ywoF, Uncharacterized protein YwoF, Bacillus subtilis

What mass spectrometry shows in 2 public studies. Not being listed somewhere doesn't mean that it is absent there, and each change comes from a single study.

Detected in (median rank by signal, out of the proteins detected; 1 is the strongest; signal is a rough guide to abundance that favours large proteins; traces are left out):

cultured cells | rank 1200 of 1700 (1 study)

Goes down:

20 h vs 8 h of biofilm growth — pellicle biofilm of Bacillus subtilis NCIB 3610 — 1.7x (n=3)
32 h vs 8 h of biofilm growth — pellicle biofilm of Bacillus subtilis NCIB 3610 — 1.7x (n=3)